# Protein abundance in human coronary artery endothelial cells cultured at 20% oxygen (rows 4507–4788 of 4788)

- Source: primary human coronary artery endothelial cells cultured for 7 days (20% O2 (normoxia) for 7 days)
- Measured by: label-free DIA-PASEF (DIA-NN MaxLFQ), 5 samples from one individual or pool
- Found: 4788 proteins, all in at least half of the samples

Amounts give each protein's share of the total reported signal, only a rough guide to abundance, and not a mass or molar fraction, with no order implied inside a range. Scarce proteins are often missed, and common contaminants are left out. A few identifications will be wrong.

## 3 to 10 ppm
ATP-binding cassette sub-family D member 1 (ABCD1) [P33897]; Adhesion G protein-coupled receptor E5 (ADGRE5) [P48960]; 1-acyl-sn-glycerol-3-phosphate acyltransferase delta (AGPAT4) [Q9NRZ5]; A-kinase anchor protein 1, mitochondrial (AKAP1) [Q92667]; Anaphase-promoting complex subunit 2 (ANAPC2) [Q9UJX6]; Angiopoietin-related protein 2 (ANGPTL2) [Q9UKU9]; Ankyrin repeat and MYND domain-containing protein 2 (ANKMY2) [Q8IV38]; Serine/threonine-protein phosphatase 6 regulatory ankyrin repeat subunit C (ANKRD52) [Q8NB46]; AP-4 complex subunit beta-1 (AP4B1) [Q9Y6B7]; AP-5 complex subunit zeta-1 (AP5Z1) [O43299]; DCC-interacting protein 13-beta (APPL2) [Q8NEU8]; Rho GTPase-activating protein 10 (ARHGAP10) [A1A4S6]; Rho guanine nucleotide exchange factor 17 (ARHGEF17) [Q96PE2]; Rho guanine nucleotide exchange factor 28 (ARHGEF28) [Q8N1W1]; E3 ubiquitin-protein ligase ARIH2 (ARIH2) [O95376]; Armadillo-like helical domain-containing protein 3 (ARMH3) [Q5T2E6]; Beta-arrestin-2 (ARRB2) [P32121]; ASNSD1 upstream open reading frame protein (ASDURF) [L0R819]; Polyamine-transporting ATPase 13A3 (ATP13A3) [Q9H7F0]; Ataxin-3 (ATXN3) [P54252].
Tyrosine-protein kinase receptor UFO (AXL) [P30530]; BAG family molecular chaperone regulator 4 (BAG4) [O95429]; Biogenesis of lysosome-related organelles complex 1 subunit 5 (BLOC1S5) [Q8TDH9]; BCL2/adenovirus E1B 19 kDa protein-interacting protein 2 (BNIP2) [Q12982]; Bcl-2-related ovarian killer protein (BOK) [Q9UMX3]; Integrator complex assembly factor BRAT1 (BRAT1) [Q6PJG6]; Bromodomain-containing protein 8 (BRD8) [Q9H0E9]; UPF0449 protein C19orf25 (C19orf25) [Q9UFG5]; Splicing factor Cactin (CACTIN) [Q8WUQ7]; Calcium-binding and coiled-coil domain-containing protein 2 (CALCOCO2) [Q13137]; Calpain-5 (CAPN5) [O15484]; Caspase recruitment domain-containing protein 11 (CARD11) [Q9BXL7]; Caspase-8 (CASP8) [Q14790]; Cyclin-H (CCNH) [P51946]; Cell cycle progression protein 1 (CCPG1) [Q9ULG6]; Lymphocyte function-associated antigen 3 (CD58) [P19256]; Cyclin-dependent kinase 13 (CDK13) [Q14004]; Cyclin-dependent kinase inhibitor 1 (CDKN1A) [P38936]; Cerebellar degeneration-related protein 2 (CDR2) [Q01850]; Centrosomal protein 43 (CEP43) [O95684].
Centrosomal protein of 44 kDa (CEP44) [Q9C0F1]; Mitochondrial intermembrane space import and assembly protein 40 (CHCHD4) [Q8N4Q1]; Chromodomain-helicase-DNA-binding protein 1 (CHD1) [O14646]; Carbohydrate sulfotransferase 14 (CHST14) [Q8NCH0]; Carbohydrate sulfotransferase 7 (CHST7) [Q9NS84]; Tetranectin (CLEC3B) [P05452]; CAP-Gly domain-containing linker protein 2 (CLIP2) [Q9UDT6]; COX assembly mitochondrial protein 2 homolog (CMC2) [Q9NRP2]; C-Maf-inducing protein (CMIP) [Q8IY22]; CCR4-NOT transcription complex subunit 8 (CNOT8) [Q9UFF9]; Cytochrome c oxidase assembly factor 7 (COA7) [Q96BR5]; Coilin (COIL) [P38432]; Collagen alpha-1(XII) chain (COL12A1) [Q99715]; Catechol O-methyltransferase domain-containing protein 1 (COMTD1) [Q86VU5]; Coronin-1A (CORO1A) [P31146]; Copine-8 (CPNE8) [Q86YQ8]; Cytokine receptor-like factor 3 (CRLF3) [Q8IUI8]; Chondroitin sulfate N-acetylgalactosaminyltransferase 2 (CSGALNACT2) [Q8N6G5]; RNA polymerase II subunit A C-terminal domain phosphatase (CTDP1) [Q9Y5B0]; CUE domain-containing protein 2 (CUEDC2) [Q9H467].
Protein CUSTOS (CUSTOS) [Q96C57]; Pre-mRNA-splicing factor CWC22 homolog (CWC22) [Q9HCG8]; Cysteine and histidine-rich protein 1 (CYHR1) [Q6ZMK1]; DDB1- and CUL4-associated factor 5 (DCAF5) [Q96JK2]; Triacylglycerol hydrolase DDHD2 (DDHD2) [O94830]; DENN domain-containing protein 3 (DENND3) [A2RUS2]; Putative ATP-dependent RNA helicase DHX57 (DHX57) [Q6P158]; Disco-interacting protein 2 homolog A (DIP2A) [Q14689]; DNA methyltransferase 1-associated protein 1 (DMAP1) [Q9NPF5]; DnaJ homolog subfamily B member 12 (DNAJB12) [Q9NXW2]; DnaJ homolog subfamily B member 14 (DNAJB14) [Q8TBM8]; DnaJ homolog subfamily C member 5 (DNAJC5) [Q9H3Z4]; Transcription factor E2F4 (E2F4) [Q16254]; ETS-related transcription factor Elf-1 (ELF1) [P32519]; ELMO domain-containing protein 2 (ELMOD2) [Q8IZ81]; Elongator complex protein 4 (ELP4) [Q96EB1]; Bis(5'-adenosyl)-triphosphatase ENPP4 (ENPP4) [Q9Y6X5]; GTPase Era, mitochondrial (ERAL1) [O75616]; Ergosterol biosynthetic protein 28 homolog (ERG28) [Q9UKR5]; Proteinase-activated receptor 1 (F2R) [P25116].
Protocadherin Fat 4 (FAT4) [Q6V0I7]; F-box only protein 44 (FBXO44) [Q9H4M3]; F-box/WD repeat-containing protein 11 (FBXW11) [Q9UKB1]; F-BAR and double SH3 domains protein 2 (FCHSD2) [O94868]; Acidic fibroblast growth factor intracellular-binding protein (FIBP) [O43427]; Formin-like protein 2 (FMNL2) [Q96PY5]; Protein furry homolog (FRY) [Q5TBA9]; Plasma alpha-L-fucosidase (FUCA2) [Q9BTY2]; GRB2-associated-binding protein 2 (GAB2) [Q9UQC2]; Granule associated Rac and RHOG effector protein 1 (GARRE1) [O15063]; GRIP and coiled-coil domain-containing protein 1 (GCC1) [Q96CN9]; Glycerophosphodiester phosphodiesterase 1 (GDE1) [Q9NZC3]; mRNA export factor GLE1 (GLE1) [Q53GS7]; Glutamine synthetase (GLUL) [P15104]; Golgin subfamily A member 1 (GOLGA1) [Q92805]; Glycerol-3-phosphate acyltransferase 4 (GPAT4) [Q86UL3]; Glutathione S-transferase C-terminal domain-containing protein (GSTCD) [Q8NEC7]; Transcription initiation factor IIB (GTF2B) [Q00403]; General transcription factor IIH subunit 1 (GTF2H1) [P32780]; General transcription factor IIH subunit 4 (GTF2H4) [Q92759].
Translation factor GUF1, mitochondrial (GUF1) [Q8N442]; HCLS1-associated protein X-1 (HAX1) [O00165]; Probable E3 ubiquitin-protein ligase HERC1 (HERC1) [Q15751]; BLOC-2 complex member HPS5 (HPS5) [Q9UPZ3]; Protein-S-isoprenylcysteine O-methyltransferase (ICMT) [O60725]; DNA-binding protein inhibitor ID-1 (ID1) [P41134]; Protein IMPACT (IMPACT) [Q9P2X3]; Integrator complex subunit 10 (INTS10) [Q9NVR2]; Importin-13 (IPO13) [O94829]; Interferon regulatory factor 2-binding protein 1 (IRF2BP1) [Q8IU81]; Iron-sulfur cluster assembly 2 homolog, mitochondrial (ISCA2) [Q86U28]; Pre-mRNA-splicing factor ISY1 homolog (ISY1) [Q9ULR0]; Histone acetyltransferase KAT7 (KAT7) [O95251]; BTB/POZ domain-containing adapter for CUL3-mediated RhoA degradation protein 3 (KCTD10) [Q9H3F6]; Lysine-specific demethylase 5C (KDM5C/KDM5D) [P41229]; Dyslexia-associated protein KIAA0319-like protein (KIAA0319L) [Q8IZA0]; Kinesin-like protein KIF3A (KIF3A) [Q9Y496]; KxDL motif-containing protein 1 (KXD1) [Q9BQD3]; Kynurenine--oxoglutarate transaminase 1 (KYAT1) [Q16773]; L-2-hydroxyglutarate dehydrogenase, mitochondrial (L2HGDH) [Q9H9P8].
Leukocyte receptor cluster member 8 (LENG8) [Q96PV6]; Galectin-9 (LGALS9) [O00182]; Phospholysine phosphohistidine inorganic pyrophosphate phosphatase (LHPP) [Q9H008]; DNA ligase 4 (LIG4) [P49917]; LIM domain-containing protein 1 (LIMD1) [Q9UGP4]; LIM domain kinase 2 (LIMK2) [P53671]; Lysosomal acid lipase/cholesteryl ester hydrolase (LIPA) [P38571]; Lysophospholipid acyltransferase LPCAT4 (LPCAT4) [Q643R3]; Leucine-rich repeat-containing protein 17 (LRRC17) [Q8N6Y2]; Leucine-rich repeat and WD repeat-containing protein 1 (LRWD1) [Q9UFC0]; Protein LTV1 homolog (LTV1) [Q96GA3]; Complex III assembly factor LYRM7 (LYRM7) [Q5U5X0]; E3 ubiquitin-protein transferase MAEA (MAEA) [Q7L5Y9]; Alpha-mannosidase 2x (MAN2A2) [P49641]; Mitogen-activated protein kinase kinase kinase 20 (MAP3K20) [Q9NYL2]; Germinal-center associated nuclear protein (MCM3AP) [O60318]; Mucolipin-1 (MCOLN1) [Q9GZU1]; Mediator of RNA polymerase II transcription subunit 12 (MED12) [Q93074]; Mediator of RNA polymerase II transcription subunit 23 (MED23) [Q9ULK4]; Mediator of RNA polymerase II transcription subunit 24 (MED24) [O75448].
Mediator of RNA polymerase II transcription subunit 4 (MED4) [Q9NPJ6]; Misshapen-like kinase 1 (MINK1) [Q8N4C8]; Proliferation marker protein Ki-67 (MKI67) [P46013]; Myeloid leukemia factor 2 (MLF2) [Q15773]; Malonyl-CoA decarboxylase, mitochondrial (MLYCD) [O95822]; Corrinoid adenosyltransferase MMAB (MMAB) [Q96EY8]; ER membrane protein complex subunit 5 (MMGT1) [Q8N4V1]; MORF4 family-associated protein 1 (MRFAP1) [Q9Y605]; Large ribosomal subunit protein bL32m (MRPL32) [Q9BYC8]; Mitochondrial ribosome-associated GTPase 1 (MTG1) [Q9BT17]; Mevalonate kinase (MVK) [Q03426]; N-alpha-acetyltransferase 20 (NAA20) [P61599]; N-alpha-acetyltransferase 35, NatC auxiliary subunit (NAA35) [Q5VZE5]; N-alpha-acetyltransferase 40 (NAA40) [Q86UY6]; Nuclear receptor coactivator 7 (NCOA7) [Q8NI08]; Nucleoporin NDC1 (NDC1) [Q9BTX1]; Nuclear distribution protein nudE homolog 1 (NDE1) [Q9NXR1]; Protein arginine methyltransferase NDUFAF7, mitochondrial (NDUFAF7) [Q7L592]; Protein NEDD1 (NEDD1) [Q8NHV4]; NFATC2-interacting protein (NFATC2IP) [Q8NCF5].
NmrA-like family domain-containing protein 1 (NMRAL1) [Q9HBL8]; BOS complex subunit NOMO2 (NOMO2) [Q5JPE7]; 5'-nucleotidase domain-containing protein 1 (NT5DC1) [Q5TFE4]; Acyl-coenzyme A diphosphatase NUDT19 (NUDT19) [A8MXV4]; Origin recognition complex subunit 3 (ORC3) [Q9UBD5]; Origin recognition complex subunit 5 (ORC5) [O43913]; Oxysterol-binding protein-related protein 6 (OSBPL6) [Q9BZF3]; Prolyl 4-hydroxylase subunit alpha-3 (P4HA3) [Q7Z4N8]; Protein mono-ADP-ribosyltransferase PARP9 (PARP9) [Q8IXQ6]; PAX3- and PAX7-binding protein 1 (PAXBP1) [Q9Y5B6]; Protocadherin-12 (PCDH12) [Q9NPG4]; Programmed cell death 1 ligand 2 (PDCD1LG2) [Q9BQ51]; Programmed cell death protein 2-like (PDCD2L) [Q9BRP1]; 3-phosphoinositide-dependent protein kinase 1 (PDPK1) [O15530]; Peroxisomal targeting signal 1 receptor (PEX5) [P50542]; GPI inositol-deacylase (PGAP1) [Q75T13]; Protein-glucosylgalactosylhydroxylysine glucosidase (PGGHG) [Q32M88]; Phosphatase and actin regulator 4 (PHACTR4) [Q8IZ21]; Phosphorylated adapter RNA export protein (PHAX) [Q9H814]; Phosphatidylinositol 4-kinase beta (PI4KB) [Q9UBF8].
Phosphatidylinositol 4,5-bisphosphate 3-kinase catalytic subunit alpha isoform (PIK3CA) [P42336]; Phosphatidylinositol 4,5-bisphosphate 3-kinase catalytic subunit beta isoform (PIK3CB) [P42338]; 1-phosphatidylinositol 4,5-bisphosphate phosphodiesterase beta-1 (PLCB1) [Q9NQ66]; Phospholipid scramblase 3 (PLSCR3) [Q9NRY6]; DNA polymerase epsilon subunit 4 (POLE4) [Q9NR33]; Protein kinase C iota type (PRKCI) [P41743]; Serine/threonine-protein kinase D3 (PRKD3) [O94806]; Major prion protein (PRNP) [P04156]; Pre-mRNA-processing factor 39 (PRPF39) [Q86UA1]; Prostaglandin reductase 3 (PTGR3) [Q8N4Q0]; Protein tyrosine phosphatase type IVA 2 (PTP4A2) [Q12974]; Tyrosine-protein phosphatase non-receptor type 9 (PTPN9) [P43378]; Receptor-type tyrosine-protein phosphatase gamma (PTPRG) [P23470]; Pumilio homolog 2 (PUM2) [Q8TB72]; Prenylated Rab acceptor protein 1 (RABAC1) [Q9UI14]; Rab9 effector protein with kelch motifs (RABEPK) [Q7Z6M1]; Ran guanine nucleotide release factor (RANGRF) [Q9HD47]; Retinoblastoma-associated protein (RB1) [P06400]; Reversion-inducing cysteine-rich protein with Kazal motifs (RECK) [O95980]; Regulator of G-protein signaling 12 (RGS12) [O14924].
Telomere-associated protein RIF1 (RIF1) [Q5UIP0]; RAB7A-interacting MON1-CCZ1 complex subunit 1 (RIMOC1) [A6NDU8]; Required for meiotic nuclear division protein 1 homolog (RMND1) [Q9NWS8]; Ribonuclease H2 subunit C (RNASEH2C) [Q8TDP1]; Ribonuclease T2 (RNASET2) [O00584]; Ribonuclease P protein subunit p14 (RPP14) [O95059]; Ribonucleoside-diphosphate reductase subunit M2 (RRM2) [P31350]; Myotubularin-related protein 5 (SBF1) [O95248]; Protein SCAF11 (SCAF11) [Q99590]; SR-related and CTD-associated factor 8 (SCAF8) [Q9UPN6]; Scavenger receptor class F member 1 (SCARF1) [Q14162]; Selenocysteine lyase (SCLY) [Q96I15]; Secernin-2 (SCRN2) [Q96FV2]; Serine incorporator 1 (SERINC1) [Q9NRX5]; Pigment epithelium-derived factor (SERPINF1) [P36955]; Splicing factor, suppressor of white-apricot homolog (SFSWAP) [Q12872]; SH2B adapter protein 3 (SH2B3) [Q9UQQ2]; SH2 domain-containing adapter protein E (SHE) [Q5VZ18]; Protein Shroom2 (SHROOM2) [Q13796]; Solute carrier family 12 member 7 (SLC12A7) [Q9Y666].
Proton-coupled zinc antiporter SLC30A9, mitochondrial (SLC30A9) [Q6PML9]; Solute carrier family 38 member 10 (SLC38A10) [Q9HBR0]; Metal cation symporter ZIP14 (SLC39A14) [Q15043]; Probable RNA polymerase II nuclear localization protein SLC7A6OS (SLC7A6OS) [Q96CW6]; SWI/SNF-related matrix-associated actin-dependent regulator of chromatin subfamily A-like protein 1 (SMARCAL1) [Q9NZC9]; Smad nuclear-interacting protein 1 (SNIP1) [Q8TAD8]; Sorting nexin-24 (SNX24) [Q9Y343]; Sterol O-acyltransferase 1 (SOAT1) [P35610]; Kinetochore protein Spc25 (SPC25) [Q9HBM1]; Serine/threonine-protein kinase 11-interacting protein (STK11IP) [Q8N1F8]; Serine/threonine-protein kinase 3 (STK3) [Q13188]; Small ubiquitin-related modifier 2 (SUMO2) [P61956]; Synaptotagmin-like protein 4 (SYTL4) [Q96C24]; TGF-beta-activated kinase 1 and MAP3K7-binding protein 2 (TAB2) [Q9NYJ8]; TBC1 domain family member 17 (TBC1D17) [Q9HA65]; TBC1 domain family member 8 (TBC1D8) [O95759]; TATA box-binding protein-like 1 (TBPL1) [P62380]; Transcription elongation factor A protein-like 4 (TCEAL4) [Q96EI5]; Dimethyladenosine transferase 2, mitochondrial (TFB2M) [Q9H5Q4]; tRNA (32-2'-O)-methyltransferase regulator THADA (THADA) [Q6YHU6].
Threonine synthase-like 1 (THNSL1) [Q8IYQ7]; Complex I assembly factor TIMMDC1, mitochondrial (TIMMDC1) [Q9NPL8]; Translation machinery-associated protein 16 (TMA16) [Q96EY4]; Transmembrane protein 132A (TMEM132A) [Q24JP5]; Transmembrane protein 245 (TMEM245) [Q9H330]; Tensin-3 (TNS3) [Q68CZ2]; Thiamine pyrophosphokinase 1 (TPK1) [Q9H3S4]; Trafficking protein particle complex subunit 9 (TRAPPC9) [Q96Q05]; E3 ubiquitin-protein ligase TRIM33 (TRIM33) [Q9UPN9]; E3 ubiquitin-protein ligase TRIM4 (TRIM4) [Q9C037]; E3 ubiquitin-protein ligase TRIM65 (TRIM65) [Q6PJ69]; tRNA (guanine(37)-N(1))-methyltransferase (TRMT5) [Q32P41]; tRNA (adenine(58)-N(1))-methyltransferase non-catalytic subunit TRM6 (TRMT6) [Q9UJA5]; tRNA-splicing endonuclease subunit Sen34 (TSEN34) [Q9BSV6]; Tetraspanin-6 (TSPAN6) [O43657]; TELO2-interacting protein 1 homolog (TTI1) [O43156]; E3 ubiquitin-protein ligase UBR3 (UBR3) [Q6ZT12]; Uridine-cytidine kinase-like 1 (UCKL1) [Q9NWZ5]; Protein unc-13 homolog B (UNC13B) [O14795]; Uridine phosphorylase 1 (UPP1) [Q16831].
Ubiquitin carboxyl-terminal hydrolase 16 (USP16) [Q9Y5T5]; Ubiquitin carboxyl-terminal hydrolase 19 (USP19) [O94966]; Ubiquitin carboxyl-terminal hydrolase 34 (USP34) [Q70CQ2]; rRNA-processing protein UTP23 homolog (UTP23) [Q9BRU9]; Tubulinyl-Tyr carboxypeptidase 1 (VASH1) [Q7L8A9]; Vacuolar protein sorting-associated protein 37C (VPS37C) [A5D8V6]; Syndetin (VPS50) [Q96JG6]; DNA repair protein complementing XP-C cells (XPC) [Q01831]; AN1-type zinc finger protein 6 (ZFAND6) [Q6FIF0]; Zinc finger protein 384 (ZNF384) [Q8TF68]; Zinc finger protein 618 (ZNF618) [Q5T7W0]; NFX1-type zinc finger-containing protein 1 (ZNFX1) [Q9P2E3]; Protein zyg-11 homolog B (ZYG11B) [Q9C0D3].

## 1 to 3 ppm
Dol-P-Man:Man(5)GlcNAc(2)-PP-Dol alpha-1,3-mannosyltransferase (ALG3) [Q92685]; Angiomotin-like protein 2 (AMOTL2) [Q9Y2J4]; Bromodomain adjacent to zinc finger domain protein 1A (BAZ1A) [Q9NRL2]; C2 domain-containing protein 2 (C2CD2) [Q9Y426]; eIF-2-alpha kinase GCN2 (EIF2AK4) [Q9P2K8]; Tissue-type plasminogen activator (PLAT) [P00750]; Protein arginine N-methyltransferase 3 (PRMT3) [O60678]; Vacuolar ATPase assembly protein VMA22 (VMA22) [Q96NT0]; WW domain-containing adapter protein with coiled-coil (WAC) [Q9BTA9].